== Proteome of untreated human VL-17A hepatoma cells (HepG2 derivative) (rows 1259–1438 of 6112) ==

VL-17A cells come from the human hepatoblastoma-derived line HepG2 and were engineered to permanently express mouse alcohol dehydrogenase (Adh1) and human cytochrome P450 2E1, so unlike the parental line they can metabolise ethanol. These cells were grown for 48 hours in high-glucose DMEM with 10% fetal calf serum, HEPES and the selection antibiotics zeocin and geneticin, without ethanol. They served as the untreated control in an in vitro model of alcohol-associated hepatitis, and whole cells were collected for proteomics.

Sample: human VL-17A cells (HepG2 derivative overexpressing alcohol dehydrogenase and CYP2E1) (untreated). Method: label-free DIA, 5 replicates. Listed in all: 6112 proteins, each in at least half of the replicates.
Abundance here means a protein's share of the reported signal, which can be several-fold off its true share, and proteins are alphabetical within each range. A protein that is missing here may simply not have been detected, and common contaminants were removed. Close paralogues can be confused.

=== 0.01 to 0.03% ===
- ACSS1
- ADAM9
- ADPRS
- ADRM1
- ADSS2
- AKT1S1
- ALDOC
- ANP32B
- AP1B1
- AP3S1
- API5
- APMAP
- ARHGEF7
- ARMC1
- ASGR1
- ATP1B1
- BLVRB
- CCDC6
- CD2AP
- CNP
- COPB2
- CPSF6
- CSNK2A1
- CSNK2B
- CTNND1
- CYC1
- DARS1
- DCXR
- DECR2
- DNAH8
- DNAJC3
- DNAJC8
- DR1
- EDC4
- EIF1AX
- EIF2S1
- EIF3G
- EIF3H
- EIF3L
- EMC8
- ETHE1
- EXOSC5
- EXOSC6
- FABP5
- FKBP5
- G6PD
- GAPVD1
- GAR1
- GFPT1
- GK
- GSN
- GTF2E2
- HCFC1
- HTRA2
- IGF2R
- ISG15
- ISYNA1
- KDM1A
- LAS1L
- LTV1
- MARS1
- MIX23
- MRPL16
- MRPL38
- MRPS11
- MRPS9
- MTHFD1L
- MTHFS
- MYO9B
- NDUFS3
- NDUFV1
- NDUFV2
- NENF
- NFS1
- NFU1
- NNT
- NOP58
- NPM3
- NUFIP2
- NUP35
- OPLAH
- OSTF1
- PCCB
- PEPD
- PFAS
- PGM1
- PPAN
- PPID
- PPP2R5D
- PRKAR1A
- PRPF38A
- PRPF4
- PSMA3
- PSMD6
- PSMD8
- PVR
- RAB6A
- RAE1
- RANBP3
- RBM15
- RDH13
- RDX
- RECQL5
- RFC1
- RNASEH2C
- RPL7L1
- RPS15
- SGPL1
- SLC4A1AP
- SMARCC1
- SMCHD1
- SNRPF
- SPAG9
- SPATS2L
- SRP19
- SUMF2
- TBC1D4
- TERF2IP
- TFIP11
- TIMM44
- TNPO1
- UBTF
- UGT2A3
- XPO1
- YWHAB
- ZCCHC8
- ZNF593

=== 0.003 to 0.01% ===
- ACAA1
- ACAT2
- ADI1
- ARCN1
- BCL7C
- CASP8
- CBX3
- CCDC47
- CDC73
- CES2
- CLPX
- CNN2
- CS
- DHX15
- DIS3
- EIF3B
- EPS8L3
- ERLIN2
- FKBP11
- GART
- GATC
- GPAA1
- LMO7
- MANF
- MAPK3
- MRPL20
- MRPS18A
- MYO18A
- NOL4L
- NPEPPS
- PAF1
- PGP
- PKN1
- PPP5C
- PRRC1
- PSMD7
- RACK1
- RAMAC
- RBP1
- SELENBP1
- SLC25A13
- SMNDC1
- SPIRE1
- SQSTM1
- STK26
- TP53I3
- TPP2
- TRAPPC1
- UAP1L1
- UBE2M
- UBE2O
- UBXN4
- WASH3P/WASH2P